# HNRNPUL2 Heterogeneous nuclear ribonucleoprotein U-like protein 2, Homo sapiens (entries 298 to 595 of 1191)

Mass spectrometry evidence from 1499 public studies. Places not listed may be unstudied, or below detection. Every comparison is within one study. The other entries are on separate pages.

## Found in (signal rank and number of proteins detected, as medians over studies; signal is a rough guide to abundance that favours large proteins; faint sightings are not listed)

- activated CD4+ T cells	#380 of 3400 (1 study)
- Calu-3 cells (Homo sapiens with Severe acute respiratory syndrome coronavirus 2)	#550 of 7400 (4 studies, 290 to 1400)
- Mast97 cells	#600 of 8700 (1 study)
- HT-1080 cells	#460 of 5000 (5 studies, 370 to 1500)
- WM-266-4 cells	#320 of 2500 (1 study)
- OV81.2 cells	#560 of 7200 (1 study)
- A375 cells	#500 of 5800 (15 studies, middle half 370 to 600)
- SIG-M5 cells	#500 of 5800 (1 study)
- pericytes	#530 of 6500 (1 study)
- HEL92.1.7 cells	#500 of 5800 (1 study)
- prostate cancer cells	#560 of 7100 (3 studies, 550 to 660)
- KARPAS-45 cells	#380 of 3400 (1 study)
- honeycomb cyst airway	#400 of 3500 (1 study)
- hESC-derived organoids	#560 of 7200 (1 study)
- skin mast cells	#360 of 2900 (1 study)
- hTERT RPE-1 cells	#570 of 7100 (3 studies, 530 to 740)
- SUIT-2.028 cells	#280 of 1700 (1 study)
- placenta barrier model	#570 of 7000 (1 study)
- stem cell-derived cerebral organoids	#510 of 5600 (1 study)
- epidermis of skin equivalent	#410 of 3700 (1 study)
- neuroepithelial stem cells	#390 of 3200 (1 study)
- A2780 cells	#530 of 6100 (4 studies, 430 to 780)
- LNCaP cells	#480 of 5000 (8 studies, middle half 320 to 560)
- HAP1 cells	#570 of 7000 (12 studies, middle half 420 to 840)
- pancreatic stellate cells	#450 of 4200 (1 study)
- KM12C cells	#570 of 6800 (1 study)
- urinary bladder	#470 of 4600 (1 study)
- breast tumor	#420 of 3700 (8 studies, middle half 360 to 520)
- HBEC3-KT cells	#480 of 4600 (1 study)
- Burkitt lymphoma tumor	#490 of 4900 (1 study)
- LUHMES cells	#490 of 4700 (2 studies, 220 to 750)
- Ishikawa cells	#520 of 5400 (2 studies, 200 to 830)
- H9 embryonic stem cells	#480 of 4600 (1 study)
- B cells	#380 of 2900 (3 studies, 100 to 520)
- SW480 cells	#580 of 6500 (9 studies, middle half 490 to 610)
- HaCaT cells	#340 of 2300 (10 studies, middle half 270 to 520)
- pheochromocytoma cells	#430 of 3600 (1 study)
- glioblastoma stem cells	#390 of 2900 (2 studies, 300 to 480)
- MAST109 cells	#680 of 8700 (1 study)
- SK-MEL-147 cells	#650 of 8000 (1 study)
- esophagus	#420 of 3400 (5 studies, 390 to 1500)
- CD8+ CAR-T cells	#580 of 6400 (1 study)
- DAOY cells	#560 of 5900 (2 studies, 92 to 1000)
- MIA PaCa-2 cells	#520 of 5100 (13 studies, middle half 390 to 850)
- K029A cells	#600 of 6600 (1 study)
- OKF6/TERT1 cells	#470 of 4100 (1 study)
- brain organoids (Homo sapiens with Oropouche virus)	#530 of 5200 (1 study)
- synovial membrane	#610 of 7000 (1 study)
- Huh7 cells (Homo sapiens with Severe acute respiratory syndrome coronavirus 2)	#570 of 5900 (2 studies, 430 to 710)
- low-density neutrophils	#420 of 3200 (1 study)
- dermal microvascular endothelial cells	#610 of 6700 (2 studies, 360 to 850)
- brain microvascular endothelial cells	#520 of 4900 (5 studies, 470 to 1100)
- iPSC-derived endothelial cells	#610 of 6700 (1 study)
- hepatic stellate cells	#600 of 6400 (1 study)
- pancreatic tumor	#530 of 5100 (4 studies, 360 to 3500)
- Patu-T cells	#390 of 2800 (1 study)
- A549 cells (Homo sapiens with Severe acute respiratory syndrome coronavirus 2)	#470 of 4100 (4 studies, 100 to 820)
- OCI-AML5 cells	#570 of 5900 (1 study)
- bone marrow mesenchymal stem cells	#560 of 5500 (2 studies, 330 to 780)
- RT-112 cells	#380 of 2600 (2 studies, 300 to 460)
- BT12 cells	#360 of 2400 (1 study)
- A549 cells (Homo sapiens with Influenza A virus)	#630 of 7100 (4 studies, 350 to 1100)
- patient-derived glioblastoma cells	#480 of 4100 (1 study)
- endometrium	#480 of 4000 (1 study)
- CD8+ T cell clones	#400 of 2800 (1 study)
- iPSC-derived myoblasts	#570 of 5700 (1 study)
- monocytes	#410 of 2900 (4 studies, 260 to 640)
- prostate	#520 of 4700 (2 studies, 360 to 680)
- colon mucosa	#470 of 3700 (4 studies, 380 to 540)
- T47D cells	#500 of 4300 (8 studies, middle half 380 to 620)
- A549 cells	#600 of 6200 (29 studies, middle half 450 to 920)
- U-87 MG cells	#550 of 5200 (4 studies, 240 to 810)
- KCNR cells	#720 of 8700 (1 study)
- T-ALL cells	#530 of 4800 (2 studies, 340 to 720)
- monocytes (Homo sapiens with Zika virus)	#410 of 2800 (1 study)
- RPE1 cells	#430 of 3000 (5 studies, 340 to 900)
- podocytes	#420 of 2900 (1 study)
- bile duct	#410 of 2800 (2 studies, 270 to 540)
- THP-1 cells (Homo sapiens with Semliki Forest virus)	#540 of 4900 (1 study)
- KG-1 cells	#600 of 6000 (1 study)
- endothelial colony forming cells	#710 of 8300 (1 study)
- tumor pericytes	#580 of 5600 (1 study)
- CFPAC-1 cells	#360 of 2200 (2 studies, 360 to 370)
- U251 cells	#580 of 5400 (3 studies, 390 to 810)
- testis	#490 of 3900 (2 studies, 280 to 690)
- B-ALL cells	#330 of 1800 (1 study)
- bone marrow	#490 of 3800 (2 studies, 320 to 650)
- Huh7 cells (Homo sapiens with MERS coronavirus)	#650 of 6900 (1 study)
- exocrine pancreas	#600 of 5800 (2 studies, 470 to 730)
- EBC-1 cells	#550 of 5000 (2 studies, 440 to 670)
- Huh7 cells	#650 of 6900 (13 studies, middle half 530 to 680)
- HK-2 cells (Homo sapiens with Severe acute respiratory syndrome coronavirus 2)	#520 of 4300 (1 study)
- HLE-B3 cells	#540 of 4600 (1 study)
- differentiated SH-SY5Y cells	#290 of 1300 (1 study)
- articular chondrocytes	#670 of 7200 (1 study)
- KM12SM cells	#650 of 6700 (1 study)
- iPSC-derived microglia	#550 of 4800 (4 studies, 140 to 870)
- neural stem cells	#730 of 8400 (2 studies, 690 to 770)
- 22Rv1 cells	#570 of 5100 (9 studies, middle half 500 to 660)
- frontal lobe	#440 of 3000 (1 study)
- KGN cells	#510 of 4100 (3 studies, 440 to 870)
- A549 cells (Homo sapiens with Influenza B virus)	#590 of 5300 (1 study)
- CHP-212 cells	#350 of 1900 (1 study)
- CHME3 cells	#500 of 3800 (1 study)
- ovarian clear cell carcinoma cells	#630 of 6100 (1 study)
- synovial fibroblasts	#630 of 6000 (1 study)
- breast cell lines	#390 of 2300 (1 study)
- OVCAR-8 cells	#630 of 6000 (3 studies, 290 to 860)
- lung tumor	#560 of 4700 (5 studies, 280 to 940)
- embryonic stem cells	#680 of 7100 (6 studies, 370 to 1400)
- SK-MEL-28 cells	#680 of 7000 (2 studies, 560 to 800)
- BE(2)-C cells	#600 of 5400 (2 studies, 510 to 700)
- neural stem cell spheroids	#420 of 2600 (1 study)
- intestinal epithelial cell monolayers	#610 of 5500 (1 study)
- monocyte-derived mature dendritic cells (Homo sapiens with Human alphaherpesvirus 2)	#510 of 3900 (1 study)
- A431 cells	#650 of 6200 (4 studies, 390 to 960)
- BT-474 cells	#630 of 5800 (4 studies, 230 to 1300)
- dentate gyrus	#580 of 4900 (1 study)
- HPNE cells	#580 of 4900 (1 study)
- Panc 10.05 cells	#610 of 5500 (1 study)
- RPTEC/TERT1 cells	#480 of 3300 (2 studies, 440 to 510)
- SCaBER cells	#610 of 5400 (1 study)
- colorectal cancer organoids	#560 of 4600 (4 studies, 470 to 760)
- BPH1 cells	#330 of 1600 (1 study)
- monocyte-derived dendritic cells	#380 of 2100 (1 study)
- HK-2 cells	#570 of 4600 (2 studies, 380 to 760)
- cerebellum	#510 of 3700 (4 studies, 360 to 780)
- Capan-2 cells	#410 of 2400 (3 studies, 250 to 480)
- tumor-associated macrophages	#570 of 4700 (2 studies, 420 to 730)
- pericytes (Homo sapiens with Severe acute respiratory syndrome coronavirus 2)	#680 of 6500 (1 study)
- PL45 cells	#420 of 2500 (1 study)
- Panc-1 cells	#620 of 5300 (9 studies, middle half 520 to 770)
- tonsil	#510 of 3600 (2 studies, 290 to 730)
- DLD-1 cells	#520 of 3800 (9 studies, middle half 500 to 700)
- embryoid bodies	#720 of 7200 (1 study)
- CD4+ CAR-T cells	#610 of 5100 (1 study)
- pancreatic ductal adenocarcinoma xenograft (Homo sapiens with Mus musculus)	#450 of 2800 (1 study)
- iPSC-derived midbrain progenitor cells	#700 of 6700 (1 study)
- pericytes (Homo sapiens with Human immunodeficiency virus 1 with Severe acute respiratory syndrome coronavirus 2)	#690 of 6500 (1 study)
- MRC-5 cells	#510 of 3500 (3 studies, 320 to 560)
- HUVEC	#680 of 6300 (6 studies, 500 to 1400)
- glioblastoma	#500 of 3400 (8 studies, middle half 440 to 1100)
- K562 cells	#660 of 5900 (24 studies, middle half 500 to 830)
- NCM460 cells	#320 of 1300 (1 study)
- ALL-SIL cells	#490 of 3300 (1 study)
- NCI-H292 cells	#390 of 2000 (1 study)
- adipose-derived stem cells	#480 of 3100 (1 study)
- A375R cells	#650 of 5600 (1 study)
- MV4-11 cells	#690 of 6300 (6 studies, 180 to 1200)
- skin fibroblasts	#550 of 4100 (9 studies, middle half 370 to 590)
- colon organoids	#500 of 3300 (3 studies, 320 to 2100)
- prostate cancer organoids	#730 of 7100 (1 study)
- induced pluripotent stem cells	#730 of 7000 (20 studies, middle half 570 to 1100)
- colorectal tumor	#550 of 4000 (5 studies, 470 to 2000)
- coronary artery smooth muscle cells	#530 of 3600 (2 studies, 450 to 600)
- OMM2.5 cells	#510 of 3400 (1 study)
- blood neutrophils	#520 of 3500 (10 studies, middle half 430 to 670)
- ileum	#520 of 3500 (1 study)
- bronchial epithelial cells	#600 of 4600 (2 studies, 440 to 760)
- circulating osteoprogenitor cells	#470 of 2900 (1 study)
- rectal cancer	#560 of 4000 (1 study)
- Tig120 fibroblasts	#520 of 3500 (1 study)
- oral squamous cell carcinoma	#600 of 4600 (1 study)
- vertebra bone marrow	#660 of 5400 (1 study)
- UPMD2 cells	#500 of 3200 (1 study)
- epithelial cells	#480 of 2900 (1 study)
- skin	#530 of 3400 (10 studies, middle half 400 to 630)
- mature monocyte-derived dendritic cells (Homo sapiens with human herpesvirus 2)	#560 of 3800 (1 study)
- HSC-6 cells	#510 of 3200 (1 study)
- monocyte-derived mature dendritic cells (Homo sapiens with Human alphaherpesvirus 1)	#560 of 3900 (1 study)
- UM-UC-3 cells	#580 of 4100 (2 studies, 520 to 650)
- granulosa cells	#570 of 4000 (4 studies, 420 to 1000)
- VL-17A cells	#710 of 6100 (1 study)
- CuFi-5 cells	#550 of 3700 (1 study)
- iPSC-derived midbrain dopaminergic neurons	#750 of 6800 (2 studies, 710 to 790)
- PC-3 and PC-3M cells	#470 of 2600 (1 study)
- anterior lens capsule	#680 of 5500 (1 study)
- bone marrow mesenchymal stromal cells	#640 of 4800 (2 studies, 590 to 690)
- MOLM-13 cells	#640 of 4800 (4 studies, 420 to 820)
- mesenchymal stem cells	#640 of 4800 (4 studies, 130 to 780)
- WI-38 cells	#460 of 2500 (1 study)
- monocyte-derived mature dendritic cells	#580 of 3900 (1 study)
- 293T cells	#680 of 5400 (2 studies, 490 to 870)
- RKO cells	#670 of 5200 (9 studies, middle half 520 to 730)
- neutrophils	#510 of 3100 (4 studies, 220 to 670)
- intestinal organoid monolayers (Homo sapiens with microbial community)	#740 of 6300 (1 study)
- MDA-MB-231 cells	#600 of 4200 (39 studies, middle half 370 to 760)
- pelvis	#690 of 5400 (1 study)
- organotypic epidermis	#770 of 6700 (1 study)
- gingival fibroblasts (Homo sapiens with Human alphaherpesvirus 1)	#680 of 5200 (1 study)
- mature monocyte-derived dendritic cells (Homo sapiens with human herpesvirus 1)	#580 of 3800 (1 study)
- breast	#490 of 2600 (5 studies, 230 to 1300)
- N/TERT keratinocytes	#650 of 4700 (1 study)
- neuroblastoma cells	#380 of 1600 (3 studies, 270 to 950)
- vertebra	#720 of 5700 (1 study)
- epidermal keratinocytes	#520 of 2900 (3 studies, 480 to 630)
- melanoma	#820 of 7300 (3 studies, 510 to 1100)
- UPMM2 cells	#520 of 3000 (1 study)
- OECM-1 cells	#780 of 6700 (1 study)
- RH36 cells	#620 of 4300 (1 study)
- HD-MB03 cells	#640 of 4300 (2 studies, 470 to 800)
- perirhinal cortex	#680 of 4900 (1 study)
- air-liquid interface bronchial epithelial cultures (Homo sapiens with Rhinovirus C)	#420 of 1900 (1 study)
- OVCAR-3 cells	#830 of 7300 (3 studies, 220 to 1200)
- HEK293 Flp-In cells	#890 of 8400 (1 study)
- bone marrow plasma cells	#680 of 4900 (2 studies, 290 to 1100)
- colon	#640 of 4300 (9 studies, middle half 600 to 820)
- kidney cortex	#670 of 4600 (2 studies, 460 to 870)
- LNCaP-abl cells	#420 of 1900 (1 study)
- SQ20B cells	#560 of 3200 (1 study)
- mature monocyte-derived dendritic cells	#600 of 3800 (1 study)
- LPS141 cells	#800 of 6600 (1 study)
- BLM cells	#860 of 7700 (1 study)
- A-498 cells	#720 of 5300 (2 studies, 480 to 970)
- transplanted colon organoids	#680 of 4700 (1 study)
- HUVEC-CS cells	#760 of 5900 (1 study)
- CA1 region of hippocampus	#720 of 5300 (1 study)
- cardiac organoids	#720 of 5200 (2 studies, 540 to 900)
- HEK293 cells	#740 of 5500 (51 studies, middle half 580 to 980)
- A549-ACE2 cells	#750 of 5700 (3 studies, 230 to 890)
- iPSC-derived cardiomyocyte differentiation culture	#660 of 4400 (1 study)
- Calu-3 cells	#870 of 7400 (2 studies, 310 to 1400)
- HepAD38 cells	#670 of 4400 (1 study)
- A549-ACE2 cells (Homo sapiens with Severe acute respiratory syndrome coronavirus 2)	#760 of 5700 (3 studies, 260 to 950)
- QBI-293 cells	#850 of 7000 (1 study)
- NUGC cells	#480 of 2200 (1 study)
- paraganglioma	#600 of 3500 (1 study)
- Jurkat cells	#770 of 5600 (19 studies, middle half 550 to 1100)
- ReN-derived astrocytes	#500 of 2300 (1 study)
- epidermis	#490 of 2300 (3 studies, 340 to 690)
- monocyte-derived macrophages	#640 of 3900 (10 studies, middle half 530 to 810)
- HFF-1 cells (Homo sapiens with Human betaherpesvirus 5)	#740 of 5100 (1 study)
- HCT116 cells	#760 of 5400 (32 studies, middle half 650 to 1000)
- olfactory neuroepithelial cells	#560 of 2900 (1 study)
- HCCLM3 cells	#790 of 5800 (1 study)
- JSQ-3 cells	#590 of 3300 (1 study)
- amniotic fluid cells	#540 of 2700 (1 study)
- Ramos cells	#700 of 4500 (5 studies, 450 to 1200)
- OE33 cells	#710 of 4600 (2 studies, 350 to 1100)
- BT40 cells	#710 of 4600 (1 study)
- skeletal muscle myotubes	#610 of 3400 (2 studies, 600 to 620)
- LM3 cells	#760 of 5300 (1 study)
- hCMEC/D3 cells	#780 of 5500 (2 studies, 230 to 1300)
- brown adipocytes	#580 of 3100 (1 study)
- bone marrow stromal stem cells	#640 of 3700 (1 study)
- SKOV3-IP1 cells	#840 of 6300 (1 study)
- dermal fibroblasts	#770 of 5300 (10 studies, middle half 680 to 1100)
- JHOC-5 cells	#870 of 6900 (2 studies, 840 to 910)
- H1792 cells	#570 of 2900 (1 study)
- hippocampal graft (Homo sapiens with Mus musculus)	#920 of 7600 (1 study)
- coronary artery endothelial cells	#660 of 3900 (4 studies, 500 to 1100)
- dermal lymphatic endothelial cells	#720 of 4600 (1 study)
- H1299 cells	#910 of 7300 (3 studies, 860 to 2700)
- NCI-H1975 cells	#790 of 5500 (2 studies, 650 to 930)
- colorectal adenoma	#780 of 5200 (2 studies, 490 to 1100)
- BT-20 cells	#840 of 6000 (2 studies, 290 to 1400)
- iPSC-derived macrophages	#730 of 4500 (4 studies, 590 to 1100)
- trigeminal ganglion	#520 of 2300 (1 study)
- internal thoracic artery endothelial cells	#600 of 3000 (1 study)
- foreskin fibroblasts	#590 of 3000 (3 studies, 550 to 800)
- Huh1 cells	#830 of 5900 (2 studies, 740 to 930)
- lung	#600 of 3100 (11 studies, middle half 410 to 850)
- bronchial epithelial cells (Homo sapiens with Severe acute respiratory syndrome-related coronavirus)	#800 of 5400 (1 study)
- BxPC-3 cells	#630 of 3300 (3 studies, 310 to 630)
- THP-1 cells	#720 of 4400 (20 studies, middle half 600 to 920)
- 92-1 cells	#590 of 2900 (1 study)
- pancreatic cancer cells	#860 of 6300 (3 studies, 510 to 920)
- CD8+ T cells	#530 of 2400 (4 studies, 320 to 920)
- pancreatic islets	#750 of 4700 (3 studies, 500 to 770)
- iPSC-derived skeletal muscle cells	#370 of 1200 (1 study)
- microglia	#930 of 7200 (1 study)
- HCA2 fibroblasts	#490 of 2000 (1 study)
- dental pulp stem cells	#730 of 4400 (1 study)
- bladder cancer cell lines	#780 of 4900 (1 study)
- lymph node	#500 of 2000 (1 study)
- VCaP cells	#890 of 6300 (2 studies, 730 to 1000)
- LN-18 cells	#540 of 2300 (1 study)
- Hs 766T cells	#560 of 2400 (2 studies, 480 to 640)
- dermis	#540 of 2300 (3 studies, 270 to 730)
- HPDE cells	#580 of 2500 (1 study)
- Caco-2 cells	#800 of 4900 (6 studies, 530 to 1600)
- stem cell-derived islets	#790 of 4700 (1 study)
- HepG2 cells	#900 of 6000 (20 studies, middle half 530 to 1100)
- pelvis bone marrow	#860 of 5500 (1 study)
- Flp-In 293 cells	#1000 of 7700 (1 study)
- HEK293T cells	#840 of 5200 (47 studies, middle half 610 to 1200)
- RD cells	#1000 of 7700 (2 studies, 820 to 1200)
- DU145 cells	#920 of 6200 (2 studies, 640 to 1200)
- bronchial epithelial cells (Homo sapiens with Severe acute respiratory syndrome coronavirus 2)	#860 of 5400 (1 study)
- SK-MEL-2 cells	#950 of 6600 (1 study)
- keratinocytes	#750 of 4100 (6 studies, 300 to 1600)
- NCI-H2030 cells	#880 of 5600 (2 studies, 810 to 960)
- colon submucosa/wall	#650 of 3000 (1 study)
- ERα-CALUX cells	#810 of 4700 (1 study)
- macrophages	#710 of 3600 (2 studies, 650 to 770)
- THP-1 macrophages	#750 of 4000 (10 studies, middle half 680 to 840)
- RERF-LC-KJ cells	#680 of 3300 (1 study)
- MCF7-TR cells	#420 of 1300 (1 study)